# Uncharacterized protein (TCDM_04711) in Trypanosoma cruzi

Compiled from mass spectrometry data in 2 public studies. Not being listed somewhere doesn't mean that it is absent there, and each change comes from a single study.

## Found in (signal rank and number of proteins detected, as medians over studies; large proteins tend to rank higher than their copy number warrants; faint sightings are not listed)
• cultured cells | no. 1800 of 3500 (2 studies, 1500 to 2200)

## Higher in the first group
• metacyclic trypomastigotes vs epimastigotes, in Trypanosoma cruzi Sylvio X10 metacyclic trypomastigotes purified from culture vs Trypanosoma cruzi Sylvio X10 epimastigotes from axenic culture: 3.6x (n=4)
• cell-derived trypomastigotes vs epimastigotes, in Trypanosoma cruzi Sylvio X10 cell culture-derived trypomastigotes from infected H9-C2 cardiomyocyte cultures vs Trypanosoma cruzi Sylvio X10 epimastigotes from axenic culture: 2.7x (n=4)